## NRXN3 – Neurexin-3, Homo sapiens

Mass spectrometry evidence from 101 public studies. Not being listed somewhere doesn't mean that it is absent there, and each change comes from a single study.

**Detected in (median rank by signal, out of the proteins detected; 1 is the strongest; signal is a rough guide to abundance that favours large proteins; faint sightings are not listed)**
* CA1 region of hippocampus  #81 of 5300 (1 study)
* prefrontal cortex  #470 of 8500 (1 study)
* cerebrospinal fluid  #160 of 750 (27 studies, middle half 120 to 210)
* aqueous humor  #210 of 740 (6 studies, 140 to 360)
* white matter  #790 of 5200 (2 studies, 720 to 860)
* vitreous humor  #310 of 600 (4 studies, 36 to 380)
* cerebral cortex  #970 of 5500 (5 studies, 460 to 1900)
* entorhinal cortex  #910 of 4800 (1 study)
* perirhinal cortex  #980 of 4900 (1 study)
* temporal cortex  #1100 of 4800 (2 studies, 830 to 1400)
* hippocampus  #1100 of 4100 (4 studies, 100 to 1700)
* frontal cortex  #1200 of 3500 (6 studies, 900 to 2300)
* urine  #950 of 2100 (4 studies, 720 to 1200)
* COR-L24 cells  #1900 of 8500 (1 study)
* occipital cortex  #1300 of 3800 (1 study)
* skeletal muscle myotubes  #1300 of 3600 (1 study)
* parietal cortex  #1400 of 3700 (1 study)
* meninges  #1100 of 2400 (1 study)
* cerebellum  #1400 of 3700 (5 studies, 1100 to 1500)
* middle temporal gyrus  #1400 of 3200 (1 study)
* iPSC-derived cortical neurons  #1800 of 4600 (1 study)
* dorsolateral prefrontal cortex  #1400 of 2800 (1 study)
* sensorimotor cortex  #1500 of 3200 (1 study)
* temporal lobe  #1600 of 3800 (1 study)
* olfactory bulb  #1500 of 3000 (2 studies, 1100 to 1900)
* substantia nigra  #1900 of 5000 (2 studies, 1900 to 2000)
* dentate gyrus  #2500 of 4900 (1 study)
* sperm  #2700 of 5600 (2 studies, 980 to 4400)
* brain  #2700 of 5100 (3 studies, 1500 to 4000)
* high-grade glioma  #2900 of 4600 (1 study)
* TT cells  #4100 of 8100 (1 study)
* cortical organoids  #3900 of 6100 (1 study)
* iPSC-derived neurons  #4400 of 7500 (2 studies, 4100 to 4800)
* cerebral organoids  #4400 of 6900 (2 studies, 3800 to 5000)
* Merkel cell carcinoma xenograft tumor (Homo sapiens with Mus musculus)  #7300 of 11000 (1 study)

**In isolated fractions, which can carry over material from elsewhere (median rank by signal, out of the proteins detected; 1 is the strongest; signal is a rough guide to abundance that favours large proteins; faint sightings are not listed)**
* cerebrospinal fluid, depleted of abundant proteins  #83 of 750 (3 studies, 63 to 130)
* angular gyrus, sarkosyl-insoluble fraction  #320 of 7500 (1 study)
* cerebrospinal fluid, bead-enriched fraction  #130 of 880 (1 study)
* cerebrospinal fluid, extracellular vesicles  #160 of 1300 (1 study)
* white matter, extracellular vesicles  #380 of 3500 (1 study)
* angular gyrus, Sarkosyl-soluble fraction  #570 of 4000 (1 study)
* cerebral cortex, synaptoneurosomes  #680 of 5400 (1 study)
* Brodmann area 39 cortex, sarkosyl-insoluble fraction  #320 of 1200 (1 study)
* hippocampus, lysis buffer extract  #870 of 4300 (1 study)

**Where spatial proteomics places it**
* plasma membrane  SGBS preadipocytes

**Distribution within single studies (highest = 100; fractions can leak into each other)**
* COR-L24 cells 100, TT cells 28, KYSE-270 cells 4

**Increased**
* human cerebral organoids derived from stem cells; day 70 vs day 0 of differentiation: 1.8× (n=4)
* human cerebral organoids derived from stem cells; day 120 vs day 0 of differentiation: 2× (n=4)
* cerebrospinal fluid from human donors; 0.1% blood spike-in vs no blood: 2.5× (n=4)
* 10-week cortical organoids differentiated from human induced pluripotent stem cells vs human induced pluripotent stem cells (UCLiOO017-A-1 line); cortical organoids (BrainPhys medium) vs undifferentiated iPSCs: quantified only in BrainPhys organoid (n=3)
* human neural stem cells differentiated in culture for 14 days vs human neural stem cells in culture; 14 days of differentiation (PBS) vs undifferentiated: quantified only in PBS (n=3)
* human iPSC-derived cells carrying doxycycline-inducible NGN2, cultured feeder-free; day 7 of neuronal induction vs undifferentiated iPSCs: quantified only in Day 7 neurons (n=3)
* human iPSC-derived cells carrying doxycycline-inducible NGN2, cultured feeder-free; day 14 of neuronal induction vs undifferentiated iPSCs: quantified only in Day 14 neurons (n=3)

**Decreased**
* high-abundance-protein-depleted serum from adult humans; COVID-19 patients vs healthy controls: 1.5× (n=7)
* human HEK293 wild-type cells; hypoxia (1% O2, 1 week) vs normoxia (21% O2): quantified only in Normoxia (n=3)
* human SW1222 colorectal cancer cells; hypoxia vs normoxia, both at pH 6.4: 2.7× (n=3)
* human SW1222 colorectal cancer cells; acidic pH 6.4 vs pH 7.4, both in hypoxia: 2.3× (n=3)

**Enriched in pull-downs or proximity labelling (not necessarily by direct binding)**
* cell surface of human 293T cells; biotinylated glycoproteins vs non-biotinylated background, parental cells: 83× (n=4)
* cell surface of human 293T cells; biotinylated glycoproteins vs non-biotinylated background, TECPR2 mutant cells: 73× (n=4)
* StcE E447D mucin pull-downs from human SK-BR-3 breast cancer cell lysate vs human SK-BR-3 breast cancer cell lysate; StcE E447D pull-down vs unenriched lysate: 48× (n=3)

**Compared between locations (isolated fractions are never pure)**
* extracellular vesicles isolated by density gradient from postmortem brain tissue of individuals with Alzheimer's disease; density fraction 4 (endo-lysosomal-enriched EVs) vs fraction 1 (plasma membrane-enriched EVs): 1.6× lower (n=8)
* extracellular vesicles isolated by density gradient from postmortem brain tissue of individuals with Alzheimer's disease; density fraction 8 vs fraction 1: 2.4× lower (n=5)
* cortical brain tissue of healthy adult humans; isolated cerebral vessels vs bulk cortical tissue: 2.8× lower (n=4)
* Homo sapiens extracellular vesicles; cerebrospinal fluid vs blood plasma, medulloblastoma patients: 5.3× higher (n=3)